## At5g64400 ((thale cress) hypothetical protein) in Arabidopsis thaliana

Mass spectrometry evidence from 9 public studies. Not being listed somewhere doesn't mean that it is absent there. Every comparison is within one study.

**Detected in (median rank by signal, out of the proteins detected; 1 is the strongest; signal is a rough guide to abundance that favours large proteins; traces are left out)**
- root — rank 2000 of 7800 (2 studies, 920 to 3000)
- cell suspension culture — rank 1700 of 4800 (1 study)
- seedling — rank 2200 of 5700 (4 studies, 1800 to 2300)
- rosette — rank 1500 of 2500 (1 study)
- whole plant — rank 3000 of 4600 (2 studies)

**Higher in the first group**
- Arabidopsis thaliana Col-0 plants | nitrogen starvation vs control with nitrogen | 1.5× (n=4)

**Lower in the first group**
- Arabidopsis thaliana Col-0 plants | carbon starvation vs control with carbon | 1.7× (n=4)
- Arabidopsis thaliana plants | carbon starvation vs control with carbon, in atg5 knockout | 1.8× (n=4)
- Arabidopsis thaliana plants | carbon starvation vs control with carbon, in atg7 knockout | 1.9× (n=4)
- Arabidopsis thaliana plants | carbon starvation vs control with carbon, in atg8 nine-gene mutant | 2× (n=4)